SRSF9 (SFRS9 protein), Bos taurus

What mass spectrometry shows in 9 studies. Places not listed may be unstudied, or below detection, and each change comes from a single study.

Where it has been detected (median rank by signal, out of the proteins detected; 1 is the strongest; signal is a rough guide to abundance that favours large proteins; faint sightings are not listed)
- arcuate nucleus: #680 of 4300 (1 study)
- myoblasts: #740 of 4800 (1 study)
- blastocyst: #1000 of 2200 (2 studies, 720 to 1300)
- MDBK cells (Bos taurus with Caprine alphaherpesvirus 1): #1300 of 3100 (1 study)
- endometrial epithelial cells: #960 of 1700 (1 study)
- rumen epithelium: #1300 of 3000 (1 study)
- MDBK cells: #1400 of 3100 (1 study)
- 8-12 cell embryo: #1000 of 1600 (1 study)
- submandibular gland: #1900 of 3100 (1 study)
- kidney: #2800 of 5200 (1 study)

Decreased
- primary bovine myoblast lines derived from skeletal muscle and expanded in culture | conventional differentiation medium vs undifferentiated myoblasts in myoblast medium | 1.4x (n=2)